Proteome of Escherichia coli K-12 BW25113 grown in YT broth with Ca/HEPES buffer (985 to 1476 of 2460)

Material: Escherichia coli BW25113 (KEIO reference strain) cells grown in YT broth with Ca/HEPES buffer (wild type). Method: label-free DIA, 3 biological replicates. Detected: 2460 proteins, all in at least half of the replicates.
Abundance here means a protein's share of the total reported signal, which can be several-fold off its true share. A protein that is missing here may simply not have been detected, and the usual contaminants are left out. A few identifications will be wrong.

fadI – 3-ketoacyl-CoA thiolase FadI | 120 ppm
metE – 5-methyltetrahydropteroyltriglutamate--homocysteine methyltransferase | 120 ppm
sufS – Cysteine desulfurase | 120 ppm
yheO – Uncharacterized protein YheO | 120 ppm
flgL – Flagellar hook-associated protein 3 | 120 ppm
ycdY – Chaperone protein YcdY | 120 ppm
lsrR – Transcriptional regulator LsrR | 120 ppm
lplA – Lipoate-protein ligase A | 120 ppm
corA – Magnesium transport protein CorA | 120 ppm
mdtK – Multidrug resistance protein MdtK | 120 ppm
dapF – Diaminopimelate epimerase | 120 ppm
wzzE – ECA polysaccharide chain length modulation protein | 120 ppm
ygiS – Probable deoxycholate-binding periplasmic protein YgiS | 120 ppm
fhuA – Ferrichrome outer membrane transporter/phage receptor | 120 ppm
gltL – Glutamate/aspartate import ATP-binding protein GltL | 120 ppm
ivy – Inhibitor of vertebrate lysozyme | 120 ppm
yehS – Uncharacterized protein YehS | 110 ppm
fpr – Flavodoxin/ferredoxin--NADP reductase | 110 ppm
asnB – Asparagine synthetase B [glutamine-hydrolyzing] | 110 ppm
selB – Selenocysteine-specific elongation factor | 110 ppm
menA – 1,4-dihydroxy-2-naphthoate octaprenyltransferase | 110 ppm
msbA – ATP-dependent lipid A-core flippase | 110 ppm
wecE – dTDP-4-amino-4,6-dideoxygalactose transaminase | 110 ppm
lldD – L-lactate dehydrogenase | 110 ppm
yaiL – Uncharacterized protein YaiL | 110 ppm
pncC – Nicotinamide-nucleotide amidohydrolase PncC | 110 ppm
yccX – Acylphosphatase | 110 ppm
usg – USG-1 protein | 110 ppm
fadR – Fatty acid metabolism regulator protein | 110 ppm
cirA – Colicin I receptor | 110 ppm
trmJ – tRNA (cytidine/uridine-2'-O-)-methyltransferase TrmJ | 110 ppm
ydcI – Uncharacterized HTH-type transcriptional regulator YdcI | 110 ppm
nagC – DNA-binding transcriptional dual regulator NagC | 110 ppm
creA – Protein CreA | 110 ppm
yceI – Protein YceI | 110 ppm
sbmC – DNA gyrase inhibitor | 110 ppm
nikA – Nickel-binding periplasmic protein | 110 ppm
tyrR – HTH-type transcriptional regulatory protein TyrR | 110 ppm
patA – Putrescine aminotransferase | 110 ppm
ycjG – L-Ala-D/L-Glu epimerase | 110 ppm
thrC – Threonine synthase | 110 ppm
ung – Uracil-DNA glycosylase | 110 ppm
yfcZ – UPF0381 protein YfcZ | 110 ppm
ysgA – Putative carboxymethylenebutenolidase | 110 ppm
yjdN – Protein YjdN | 110 ppm
dnaX – DNA polymerase III subunit tau | 110 ppm
nfsA – Oxygen-insensitive NADPH nitroreductase | 110 ppm
ygiN – Probable quinol monooxygenase YgiN | 110 ppm
uspD – Universal stress protein D | 110 ppm
amn – AMP nucleosidase | 110 ppm
zipA – Cell division protein ZipA | 110 ppm
yibT – Uncharacterized protein YibT | 110 ppm
ydeJ – Protein YdeJ | 110 ppm
avtA – Valine--pyruvate aminotransferase | 110 ppm
fiu – Catecholate siderophore receptor Fiu | 110 ppm
proC – Pyrroline-5-carboxylate reductase | 110 ppm
ubiK – Ubiquinone biosynthesis accessory factor UbiK | 110 ppm
yjhU – Uncharacterized transcriptional regulator YjhU | 110 ppm
thyA – Thymidylate synthase | 110 ppm
folM – Dihydromonapterin reductase | 110 ppm
pal – Peptidoglycan-associated lipoprotein | 110 ppm
ycbX – Uncharacterized protein YcbX | 110 ppm
yebE – Inner membrane protein YebE | 110 ppm
efeO – Iron uptake system component EfeO | 110 ppm
yoaC – Uncharacterized protein YoaC | 110 ppm
aroA – 3-phosphoshikimate 1-carboxyvinyltransferase | 100 ppm
queE – 7-carboxy-7-deazaguanine synthase | 100 ppm
mfd – Transcription-repair-coupling factor | 100 ppm
hflX – GTPase HflX | 100 ppm
nudL – Uncharacterized Nudix hydrolase NudL | 100 ppm
ychN – Protein YchN | 100 ppm
tcyP – L-cystine transporter TcyP | 100 ppm
ldcC – Constitutive lysine decarboxylase | 100 ppm
xdhB – Putative xanthine dehydrogenase FAD-binding subunit XdhB | 100 ppm
ftsP – Cell division protein FtsP | 100 ppm
truD – tRNA pseudouridine synthase D | 100 ppm
fnr – Fumarate and nitrate reduction regulatory protein | 100 ppm
rpe – Ribulose-phosphate 3-epimerase | 100 ppm
ymdB – O-acetyl-ADP-ribose deacetylase | 100 ppm
dnaA – Chromosomal replication initiator protein DnaA | 100 ppm
ilvB – Acetolactate synthase isozyme 1 large subunit | 100 ppm
uvrB – UvrABC system protein B | 100 ppm
ftsN – Cell division protein FtsN | 100 ppm
gltD – Glutamate synthase [NADPH] small chain | 100 ppm
artJ – ABC transporter arginine-binding protein 1 | 100 ppm
rihA – Pyrimidine-specific ribonucleoside hydrolase RihA | 100 ppm
nfi – Endonuclease V | 100 ppm
cysD – Sulfate adenylyltransferase subunit 2 | 100 ppm
yejK – Nucleoid-associated protein YejK | 100 ppm
alaA – Glutamate-pyruvate aminotransferase AlaA | 100 ppm
yffS – Uncharacterized protein YffS | 100 ppm
ptsP – Phosphoenolpyruvate-dependent phosphotransferase system | 100 ppm
pssA – CDP-diacylglycerol--serine O-phosphatidyltransferase PssA | 100 ppm
aceK – Isocitrate dehydrogenase kinase/phosphatase | 99 ppm
rlmE – Ribosomal RNA large subunit methyltransferase E | 99 ppm
udk – Uridine kinase | 99 ppm
mukE – Chromosome partition protein MukE | 99 ppm
mqo – Malate:quinone oxidoreductase | 99 ppm
trkA – Trk system potassium uptake protein TrkA | 99 ppm
rlpA – Endolytic peptidoglycan transglycosylase RlpA | 99 ppm
yagU – Inner membrane protein YagU | 99 ppm
rluC – Ribosomal large subunit pseudouridine synthase C | 99 ppm
ycbJ – Uncharacterized protein YcbJ | 98 ppm
ybaK – Cys-tRNA(Pro)/Cys-tRNA(Cys) deacylase YbaK | 98 ppm
murG – UDP-N-acetylglucosamine--N-acetylmuramyl-(pentapeptide) pyrophosphoryl-undecaprenol N-acetylglucosamine transferase | 98 ppm
bolA – DNA-binding transcriptional regulator BolA | 97 ppm
yqeF – Probable acetyl-CoA acetyltransferase | 97 ppm
yjdI – Uncharacterized protein YjdI | 97 ppm
add – Adenosine deaminase | 96 ppm
lptE – LPS-assembly lipoprotein LptE | 96 ppm
dppC – Dipeptide transport system permease protein DppC | 96 ppm
murB – UDP-N-acetylenolpyruvoylglucosamine reductase | 96 ppm
hisB – Histidine biosynthesis bifunctional protein HisB | 96 ppm
yidR – Uncharacterized protein YidR | 96 ppm
rnc – Ribonuclease 3 | 95 ppm
ydbK – Probable pyruvate-flavodoxin oxidoreductase | 95 ppm
tesA – Thioesterase 1/protease 1/lysophospholipase L1 | 95 ppm
ftsE – Cell division ATP-binding protein FtsE | 95 ppm
nanM – N-acetylneuraminate epimerase | 95 ppm
nagD – Ribonucleotide monophosphatase NagD | 95 ppm
exuR – Exu regulon transcriptional regulator | 95 ppm
manY – PTS system mannose-specific EIIC component | 94 ppm
lnt – Apolipoprotein N-acyltransferase | 94 ppm
purK – N5-carboxyaminoimidazole ribonucleotide synthase | 94 ppm
rlmJ – Ribosomal RNA large subunit methyltransferase J | 94 ppm
yeiG – S-formylglutathione hydrolase YeiG | 94 ppm
znuA – High-affinity zinc uptake system protein ZnuA | 94 ppm
glpB – Anaerobic glycerol-3-phosphate dehydrogenase subunit B | 94 ppm
hpt – Hypoxanthine phosphoribosyltransferase | 93 ppm
cspA – Cold shock protein CspA | 93 ppm
mlaF – Intermembrane phospholipid transport system ATP-binding protein MlaF | 93 ppm
xylB – Xylulose kinase | 93 ppm
ydeI – Uncharacterized protein YdeI | 93 ppm
dhaM – PEP-dependent dihydroxyacetone kinase, phosphoryl donor subunit DhaM | 93 ppm
hscA – Chaperone protein HscA | 93 ppm
elaA – Protein ElaA | 93 ppm
mglA – Galactose/methyl galactoside import ATP-binding protein MglA | 93 ppm
nudJ – Phosphatase NudJ | 92 ppm
ydiK – Putative transport protein YdiK | 92 ppm
murD – UDP-N-acetylmuramoylalanine--D-glutamate ligase | 92 ppm
pdeK – Probable cyclic di-GMP phosphodiesterase PdeK | 92 ppm
flgH – Flagellar L-ring protein | 91 ppm
yciK – Uncharacterized oxidoreductase YciK | 91 ppm
ydcT – Uncharacterized ABC transporter ATP-binding protein YdcT | 91 ppm
amtB – Ammonium transporter AmtB | 91 ppm
oxyR – DNA-binding transcriptional dual regulator OxyR | 91 ppm
nanR – HTH-type transcriptional repressor NanR | 90 ppm
azoR – FMN-dependent NADH:quinone oxidoreductase | 90 ppm
thiB – Thiamine-binding periplasmic protein | 90 ppm
nudF – ADP-ribose pyrophosphatase | 90 ppm
feaB – Phenylacetaldehyde dehydrogenase | 89 ppm
ibpA – Small heat shock protein IbpA | 89 ppm
ubiG – Ubiquinone biosynthesis O-methyltransferase | 89 ppm
rlmB – 23S rRNA (guanosine-2'-O-)-methyltransferase RlmB | 89 ppm
fliD – Flagellar hook-associated protein 2 | 89 ppm
cca – Multifunctional CCA protein | 89 ppm
proB – Glutamate 5-kinase | 89 ppm
yqjK – Uncharacterized protein YqjK | 88 ppm
nadR – Trifunctional NAD biosynthesis/regulator protein NadR | 88 ppm
eptC – Phosphoethanolamine transferase EptC | 88 ppm
dkgB – Methylglyoxal reductase DkgB | 88 ppm
aroH – Phospho-2-dehydro-3-deoxyheptonate aldolase, Trp-sensitive | 88 ppm
qorB – Quinone oxidoreductase 2 | 88 ppm
modE – DNA-binding transcriptional dual regulator ModE | 88 ppm
dnaB – Replicative DNA helicase DnaB | 88 ppm
ubiD – 3-octaprenyl-4-hydroxybenzoate carboxy-lyase | 87 ppm
nfrA – Bacteriophage adsorption protein A | 87 ppm
mreC – Cell shape-determining protein MreC | 87 ppm
nuoM – NADH-quinone oxidoreductase subunit M | 87 ppm
iscU – Iron-sulfur cluster assembly scaffold protein IscU | 87 ppm
prfA – Peptide chain release factor RF1 | 87 ppm
srlR – Glucitol operon repressor | 87 ppm
rlmN – Dual-specificity RNA methyltransferase RlmN | 87 ppm
nudE – ADP compounds hydrolase NudE | 86 ppm
yodC – Uncharacterized protein YodC | 86 ppm
yfdH – Prophage bactoprenol glucosyl transferase homolog | 86 ppm
yedP – Mannosyl-3-phosphoglycerate phosphatase | 86 ppm
rnpA – Ribonuclease P protein component | 86 ppm
matP – Macrodomain Ter protein | 86 ppm
pldA – Phospholipase A1 | 86 ppm
wecC – UDP-N-acetyl-D-mannosamine dehydrogenase | 85 ppm
asnA – Aspartate--ammonia ligase | 85 ppm
rseP – Regulator of sigma-E protease RseP | 84 ppm
lptF – Lipopolysaccharide export system permease protein LptF | 84 ppm
gloB – Hydroxyacylglutathione hydrolase GloB | 84 ppm
pntB – NAD(P) transhydrogenase subunit beta | 83 ppm
gldA – Glycerol dehydrogenase | 83 ppm
cspD – Cold shock-like protein CspD | 83 ppm
tag – DNA-3-methyladenine glycosylase 1 | 83 ppm
frdC – Fumarate reductase subunit C | 83 ppm
coaBC – Coenzyme A biosynthesis bifunctional protein CoaBC | 83 ppm
zntA – Zinc/cadmium/lead-transporting P-type ATPase | 83 ppm
phoB – Phosphate regulon transcriptional regulatory protein PhoB | 83 ppm
rdgB – dITP/XTP pyrophosphatase | 83 ppm
yraR – Putative NAD(P)-binding protein YraR | 83 ppm
glaR – HTH-type transcriptional repressor GlaR | 83 ppm
ynjA – Uncharacterized protein YnjA | 83 ppm
menC – o-succinylbenzoate synthase | 82 ppm
trpB – Tryptophan synthase beta chain | 82 ppm
mnmA – tRNA-specific 2-thiouridylase MnmA | 82 ppm
yaaA – DNA-binding and peroxide stress resistance protein YaaA | 82 ppm
ypfJ – Uncharacterized protein YpfJ | 81 ppm
wbbK – Putative glycosyltransferase WbbK | 81 ppm
glpA – Anaerobic glycerol-3-phosphate dehydrogenase subunit A | 81 ppm
tgt – Queuine tRNA-ribosyltransferase | 81 ppm
ppx – Exopolyphosphatase | 81 ppm
sohB – Probable protease SohB | 81 ppm
fkpB – FKBP-type 16 kDa peptidyl-prolyl cis-trans isomerase | 81 ppm
murC – UDP-N-acetylmuramate--L-alanine ligase | 81 ppm
napA – Periplasmic nitrate reductase | 81 ppm
cobB – NAD-dependent protein deacylase | 80 ppm
yjcH – Inner membrane protein YjcH | 80 ppm
nagK – N-acetyl-D-glucosamine kinase | 80 ppm
narP – Nitrate/nitrite response regulator protein NarP | 80 ppm
relA – GTP pyrophosphokinase | 80 ppm
elyC – Envelope biogenesis factor ElyC | 80 ppm
uxaC – Uronate isomerase | 79 ppm
ygiB – UPF0441 protein YgiB | 79 ppm
rlmF – Ribosomal RNA large subunit methyltransferase F | 79 ppm
uvrD – DNA helicase II | 79 ppm
tolQ – Tol-Pal system protein TolQ | 79 ppm
mtfA – Mlc titration factor A | 78 ppm
sdhC – Succinate dehydrogenase cytochrome b556 subunit | 78 ppm
clsA – Cardiolipin synthase A | 78 ppm
lolD – Lipoprotein-releasing system ATP-binding protein LolD | 78 ppm
sufD – Iron-sulfur cluster assembly protein SufD | 78 ppm
cydC – Glutathione/L-cysteine transport system ATP-binding/permease protein CydC | 78 ppm
cpoB – Cell division coordinator CpoB | 78 ppm
parE – DNA topoisomerase 4 subunit B | 78 ppm
gntR – HTH-type transcriptional regulator GntR | 78 ppm
otsB – Trehalose-6-phosphate phosphatase | 77 ppm
yacL – UPF0231 protein YacL | 77 ppm
fruK – 1-phosphofructokinase | 77 ppm
cysG – Siroheme synthase | 77 ppm
rsmE – Ribosomal RNA small subunit methyltransferase E | 77 ppm
paoC – Aldehyde oxidoreductase molybdenum-binding subunit PaoC | 77 ppm
rlmH – Ribosomal RNA large subunit methyltransferase H | 77 ppm
ycbB – Probable L,D-transpeptidase YcbB | 77 ppm
hpf – Ribosome hibernation promoting factor | 77 ppm
rffG – dTDP-glucose 4,6-dehydratase 2 | 77 ppm
rng – Ribonuclease G | 77 ppm
pcnB – Poly(A) polymerase I | 76 ppm
prkB – Probable phosphoribulokinase | 76 ppm
rlmL – Ribosomal RNA large subunit methyltransferase K/L | 76 ppm
fdoH – Formate dehydrogenase-O iron-sulfur subunit | 76 ppm
rffH – Glucose-1-phosphate thymidylyltransferase 2 | 76 ppm
mntR – Transcriptional regulator MntR | 76 ppm
yahF – Uncharacterized protein YahF | 76 ppm
treF – Cytoplasmic trehalase | 76 ppm
hisA – 1-(5-phosphoribosyl)-5-[(5-phosphoribosylamino)methylideneamino] imidazole-4-carboxamide isomerase | 76 ppm
dapE – Succinyl-diaminopimelate desuccinylase | 76 ppm
argE – Acetylornithine deacetylase | 75 ppm
malY – Protein MalY | 75 ppm
mrcB – Penicillin-binding protein 1B | 75 ppm
pdxH – Pyridoxine/pyridoxamine 5'-phosphate oxidase | 75 ppm
ybgS – Uncharacterized protein YbgS | 75 ppm
nirB – Nitrite reductase (NADH) large subunit | 75 ppm
galT – Galactose-1-phosphate uridylyltransferase | 74 ppm
gutQ – Arabinose 5-phosphate isomerase GutQ | 74 ppm
yedI – Inner membrane protein YedI | 74 ppm
nuoK – NADH-quinone oxidoreductase subunit K | 74 ppm
trmD – tRNA (guanine-N(1)-)-methyltransferase | 74 ppm
entA – 2,3-dihydro-2,3-dihydroxybenzoate dehydrogenase | 74 ppm
minC – Septum site-determining protein MinC | 74 ppm
pstB – Phosphate import ATP-binding protein PstB | 73 ppm
tsaD – tRNA N6-adenosine threonylcarbamoyltransferase | 73 ppm
holC – DNA polymerase III subunit chi | 73 ppm
uvrY – Response regulator UvrY | 73 ppm
dgcM – Diguanylate cyclase DgcM | 73 ppm
gss – Bifunctional glutathionylspermidine synthetase/amidase | 73 ppm
lpxC – UDP-3-O-acyl-N-acetylglucosamine deacetylase | 73 ppm
yhbS – Uncharacterized N-acetyltransferase YhbS | 73 ppm
yohC – Inner membrane protein YohC | 73 ppm
dosC – Diguanylate cyclase DosC | 73 ppm
malF – Maltose/maltodextrin transport system permease protein MalF | 72 ppm
rpoN – RNA polymerase sigma-54 factor | 72 ppm
gpmB – Probable phosphoglycerate mutase GpmB | 72 ppm
ygdI – Uncharacterized lipoprotein YgdI | 72 ppm
mlaA – Intermembrane phospholipid transport system lipoprotein MlaA | 72 ppm
hflD – High frequency lysogenization protein HflD | 72 ppm
rihC – Non-specific ribonucleoside hydrolase RihC | 72 ppm
aroD – 3-dehydroquinate dehydratase | 72 ppm
moaC – Cyclic pyranopterin monophosphate synthase | 71 ppm
ptrB – Protease 2 | 71 ppm
ydcF – Protein YdcF | 71 ppm
ygeR – Uncharacterized lipoprotein YgeR | 71 ppm
hexR – HTH-type transcriptional regulator HexR | 71 ppm
mhpR – DNA-binding transcriptional activator MhpR | 71 ppm
wbbJ – Putative lipopolysaccharide biosynthesis O-acetyl transferase WbbJ | 71 ppm
moeB – Molybdopterin-synthase adenylyltransferase | 70 ppm
glcA – Glycolate permease GlcA | 70 ppm
pgpC – Phosphatidylglycerophosphatase C | 70 ppm
ybbO – Uncharacterized oxidoreductase YbbO | 70 ppm
pqiB – Intermembrane transport protein PqiB | 70 ppm
ribF – Bifunctional riboflavin kinase/FMN adenylyltransferase | 70 ppm
lsrK – Autoinducer-2 kinase | 70 ppm
lpxB – Lipid-A-disaccharide synthase | 70 ppm
tdk – Thymidine kinase | 70 ppm
flu – Antigen 43 | 69 ppm
sppA – Protease 4 | 69 ppm
hyaB – Hydrogenase-1 large chain | 69 ppm
ftsX – Cell division protein FtsX | 68 ppm
ybaL – Putative cation/proton antiporter YbaL | 68 ppm
menI – 1,4-dihydroxy-2-naphthoyl-CoA hydrolase | 68 ppm
nanE – Putative N-acetylmannosamine-6-phosphate 2-epimerase | 68 ppm
lpxM – Lipid A biosynthesis myristoyltransferase | 68 ppm
lasT – Uncharacterized tRNA/rRNA methyltransferase LasT | 68 ppm
thiI – tRNA sulfurtransferase | 68 ppm
frsA – Esterase FrsA | 68 ppm
pliG – Inhibitor of g-type lysozyme | 68 ppm
mdtE – Multidrug resistance protein MdtE | 67 ppm
livJ – Leu/Ile/Val-binding protein | 67 ppm
yfgM – Ancillary SecYEG translocon subunit | 67 ppm
ybdR – Uncharacterized zinc-type alcohol dehydrogenase-like protein YbdR | 67 ppm
mepA – Penicillin-insensitive murein endopeptidase | 67 ppm
gsk – Guanosine-inosine kinase | 66 ppm
trhP – tRNA hydroxylation protein P | 66 ppm
malT – HTH-type transcriptional regulator MalT | 66 ppm
rcsD – Phosphotransferase RcsD | 66 ppm
yfcG – Disulfide-bond oxidoreductase YfcG | 66 ppm
metJ – Met repressor | 66 ppm
nfo – Endonuclease 4 | 66 ppm
ybjI – 5-amino-6-(5-phospho-D-ribitylamino)uracil phosphatase YbjI | 66 ppm
yejM – Inner membrane protein YejM | 65 ppm
mraY – Phospho-N-acetylmuramoyl-pentapeptide-transferase | 65 ppm
mukF – Chromosome partition protein MukF | 65 ppm
asnC – Regulatory protein AsnC | 65 ppm
nhaB – Na(+)/H(+) antiporter NhaB | 65 ppm
pepE – Peptidase E | 65 ppm
pabC – Aminodeoxychorismate lyase | 65 ppm
tsaE – tRNA threonylcarbamoyladenosine biosynthesis protein TsaE | 64 ppm
ubiI – 2-octaprenylphenol hydroxylase | 64 ppm
rpiB – Ribose-5-phosphate isomerase B | 64 ppm
betB – Betaine aldehyde dehydrogenase | 64 ppm
prpE – Propionate--CoA ligase | 64 ppm
rimL – Ribosomal-protein-serine acetyltransferase | 64 ppm
nuoE – NADH-quinone oxidoreductase subunit E | 64 ppm
uup – ATP-binding protein Uup | 63 ppm
glnE – Bifunctional glutamine synthetase adenylyltransferase/adenylyl-removing enzyme | 63 ppm
msrP – Protein-methionine-sulfoxide reductase catalytic subunit MsrP | 63 ppm
queD – 6-carboxy-5,6,7,8-tetrahydropterin synthase | 63 ppm
prmA – Ribosomal protein L11 methyltransferase | 63 ppm
phoU – Phosphate-specific transport system accessory protein PhoU | 63 ppm
argH – Argininosuccinate lyase | 63 ppm
mrr – Type IV methyl-directed restriction enzyme EcoKMrr | 63 ppm
ispU – Ditrans,polycis-undecaprenyl-diphosphate synthase ((2E,6E)-farnesyl-diphosphate specific) | 63 ppm
rbsD – D-ribose pyranase | 62 ppm
tamA – Translocation and assembly module subunit TamA | 62 ppm
cysC – Adenylyl-sulfate kinase | 62 ppm
paeA – Polyamine export protein | 62 ppm
truB – tRNA pseudouridine synthase B | 62 ppm
ampC – Beta-lactamase | 62 ppm
lipB – Octanoyltransferase | 62 ppm
lapB – Lipopolysaccharide assembly protein B | 62 ppm
ompT – Protease 7 | 62 ppm
yliI – Aldose sugar dehydrogenase YliI | 62 ppm
yaiA – Uncharacterized protein YaiA | 62 ppm
nanY – 2,7-anhydro-N-acetylneuraminate hydratase | 61 ppm
ubiH – 2-octaprenyl-6-methoxyphenol hydroxylase | 61 ppm
cedA – Cell division activator CedA | 61 ppm
fepB – Ferric enterobactin-binding periplasmic protein FepB | 61 ppm
btsR – Transcriptional regulatory protein BtsR | 61 ppm
yigI – Medium/long-chain acyl-CoA thioesterase YigI | 61 ppm
hxpA – Hexitol phosphatase A | 61 ppm
iscR – HTH-type transcriptional regulator IscR | 61 ppm
kdsC – 3-deoxy-D-manno-octulosonate 8-phosphate phosphatase KdsC | 61 ppm
ruvB – Holliday junction branch migration complex subunit RuvB | 60 ppm
yiaF – Uncharacterized protein YiaF | 60 ppm
pdxY – Pyridoxal kinase PdxY | 60 ppm
mltB – Membrane-bound lytic murein transglycosylase B | 60 ppm
baeR – Transcriptional regulatory protein BaeR | 60 ppm
dgoR – Galactonate operon transcriptional repressor | 60 ppm
hemH – Ferrochelatase | 60 ppm
yfcD – Uncharacterized Nudix hydrolase YfcD | 60 ppm
cpdA – 3',5'-cyclic adenosine monophosphate phosphodiesterase CpdA | 60 ppm
yjjX – Inosine/xanthosine triphosphatase | 60 ppm
trmH – tRNA (guanosine(18)-2'-O)-methyltransferase | 60 ppm
argP – HTH-type transcriptional regulator ArgP | 60 ppm
yfaY – NMN amidohydrolase-like protein YfaY | 60 ppm
lptG – Lipopolysaccharide export system permease protein LptG | 60 ppm
stpA – DNA-binding protein StpA | 59 ppm
csiE – Stationary phase-inducible protein CsiE | 59 ppm
csqR – HTH-type transcriptional repressor CsqR | 59 ppm
yciT – Uncharacterized HTH-type transcriptional regulator YciT | 59 ppm
ribB – 3,4-dihydroxy-2-butanone 4-phosphate synthase | 59 ppm
ispB – Octaprenyl diphosphate synthase | 59 ppm
hemG – Protoporphyrinogen IX dehydrogenase [quinone] | 59 ppm
yaiW – Uncharacterized protein YaiW | 59 ppm
hscB – Co-chaperone protein HscB | 58 ppm
ydiJ – D-2-hydroxyglutarate dehydrogenase | 58 ppm
uacR – Putative uric acid sigma-54-dependent transcriptional regulator UacR | 58 ppm
epd – D-erythrose-4-phosphate dehydrogenase | 58 ppm
metC – Cystathionine beta-lyase MetC | 58 ppm
yajI – Uncharacterized lipoprotein YajI | 58 ppm
thrB – Homoserine kinase | 58 ppm
secF – Protein translocase subunit SecF | 58 ppm
hmp – Flavohemoprotein | 58 ppm
mltA – Membrane-bound lytic murein transglycosylase A | 58 ppm
ybiX – PKHD-type hydroxylase YbiX | 58 ppm
hrpA – ATP-dependent RNA helicase HrpA | 58 ppm
artQ – Arginine ABC transporter permease protein ArtQ | 57 ppm
mutS – DNA mismatch repair protein MutS | 57 ppm
degS – Serine endoprotease DegS | 57 ppm
patZ – Peptidyl-lysine N-acetyltransferase PatZ | 57 ppm
trmL – tRNA (cytidine(34)-2'-O)-methyltransferase | 57 ppm
apaH – Bis(5'-nucleosyl)-tetraphosphatase [symmetrical] | 57 ppm
ybaA – Uncharacterized protein YbaA | 57 ppm
bcsB – Cyclic di-GMP-binding protein | 57 ppm
pdxK – Pyridoxine/pyridoxal/pyridoxamine kinase | 56 ppm
trg – Methyl-accepting chemotaxis protein III | 56 ppm
caiD – Carnitinyl-CoA dehydratase | 56 ppm
truC – tRNA pseudouridine synthase C | 56 ppm
ycdX – Probable phosphatase YcdX | 56 ppm
frmB – S-formylglutathione hydrolase FrmB | 56 ppm
ycjY – Uncharacterized protein YcjY | 56 ppm
ppk – Polyphosphate kinase | 56 ppm
lsrA – Autoinducer 2 import ATP-binding protein LsrA | 56 ppm
cutC – PF03932 family protein CutC | 55 ppm
dusA – tRNA-dihydrouridine(20/20a) synthase | 55 ppm
glnL – Sensory histidine kinase/phosphatase NtrB | 55 ppm
mltG – Endolytic murein transglycosylase | 55 ppm
cpxA – Sensor histidine kinase CpxA | 55 ppm
rluF – Dual-specificity RNA pseudouridine synthase RluF | 55 ppm
nrdF – Ribonucleoside-diphosphate reductase 2 subunit beta | 55 ppm
yjjV – Uncharacterized metal-dependent hydrolase YjjV | 55 ppm
erpA – Iron-sulfur cluster insertion protein ErpA | 55 ppm
ygeA – Broad specificity amino-acid racemase YgeA | 55 ppm
yciI – Protein YciI | 55 ppm
fucO – Lactaldehyde reductase | 55 ppm
emtA – Endo-type membrane-bound lytic murein transglycosylase A | 54 ppm
purE – N5-carboxyaminoimidazole ribonucleotide mutase | 54 ppm
rimJ – [Ribosomal protein uS5]-alanine N-acetyltransferase | 54 ppm
bepA – Beta-barrel assembly-enhancing protease | 54 ppm
hemC – Porphobilinogen deaminase | 54 ppm
yigL – Pyridoxal phosphate phosphatase YigL | 54 ppm
tilS – tRNA(Ile)-lysidine synthase | 54 ppm
rbsA – Ribose import ATP-binding protein RbsA | 54 ppm
srlD – Sorbitol-6-phosphate 2-dehydrogenase | 54 ppm
sgcX – Putative aminopeptidase SgcX | 54 ppm
folB – Dihydroneopterin aldolase | 54 ppm
ptsN – Nitrogen regulatory protein | 54 ppm
purN – Phosphoribosylglycinamide formyltransferase | 54 ppm
tatA – Sec-independent protein translocase protein TatA | 53 ppm
lolC – Lipoprotein-releasing system transmembrane protein LolC | 53 ppm
yhjD – Inner membrane protein YhjD | 53 ppm
waaF – Lipopolysaccharide heptosyltransferase 2 | 53 ppm
uxaB – Altronate oxidoreductase | 53 ppm
ypeA – Acetyltransferase YpeA | 53 ppm
arnB – UDP-4-amino-4-deoxy-L-arabinose--oxoglutarate aminotransferase | 53 ppm
arcB – Aerobic respiration control sensor protein ArcB | 53 ppm
sapA – Probable ABC transporter periplasmic-binding protein SapA | 53 ppm
greB – Transcription elongation factor GreB | 53 ppm
nlpI – Lipoprotein NlpI | 53 ppm
lsrD – Autoinducer 2 import system permease protein LsrD | 53 ppm
letB – Lipophilic envelope-spanning tunnel protein B | 53 ppm
tamB – Translocation and assembly module subunit TamB | 53 ppm
ttcA – tRNA-cytidine(32) 2-sulfurtransferase | 53 ppm
yccF – Inner membrane protein YccF | 53 ppm
yecN – Inner membrane protein YecN | 53 ppm
yciE – Protein YciE | 52 ppm
psiF – Phosphate starvation-inducible protein PsiF | 52 ppm
trmA – tRNA/tmRNA (uracil-C(5))-methyltransferase | 52 ppm
rhlE – ATP-dependent RNA helicase RhlE | 52 ppm
yjiN – Uncharacterized protein YjiN | 52 ppm
yhdE – dTTP/UTP pyrophosphatase | 52 ppm
miaA – tRNA dimethylallyltransferase | 52 ppm
rssA – NTE family protein RssA | 52 ppm
tyrA – T-protein | 51 ppm
hinT – Purine nucleoside phosphoramidase | 51 ppm
fucI – L-fucose isomerase | 51 ppm
aroE – Shikimate dehydrogenase (NADP(+)) | 51 ppm
yjgM – Uncharacterized N-acetyltransferase YjgM | 51 ppm
gsiA – Glutathione import ATP-binding protein GsiA | 51 ppm
clsB – Cardiolipin synthase B | 51 ppm
atoC – Regulatory protein AtoC | 51 ppm
yihD – Protein YihD | 51 ppm
hsdM – Type I restriction enzyme EcoKI methylase subunit | 51 ppm
sufE – Cysteine desulfuration protein SufE | 51 ppm
yhaJ – Probable HTH-type transcriptional regulator YhaJ | 51 ppm
metB – Cystathionine gamma-synthase | 51 ppm
sgrR – HTH-type transcriptional regulator SgrR | 51 ppm
mdaB – NADPH:quinone oxidoreductase MdaB | 51 ppm
nnr – Bifunctional NAD(P)H-hydrate repair enzyme Nnr | 51 ppm
ybjL – Putative transport protein YbjL | 50 ppm
srlE – PTS system glucitol/sorbitol-specific EIIB component | 50 ppm
yaiI – UPF0178 protein YaiI | 50 ppm
fldA – Flavodoxin 1 | 50 ppm
yqgF – Putative pre-16S rRNA nuclease | 50 ppm
modC – Molybdenum import ATP-binding protein ModC | 50 ppm
cysZ – Sulfate transporter CysZ | 50 ppm
pcm – Protein-L-isoaspartate O-methyltransferase | 50 ppm
entF – Enterobactin synthase component F | 50 ppm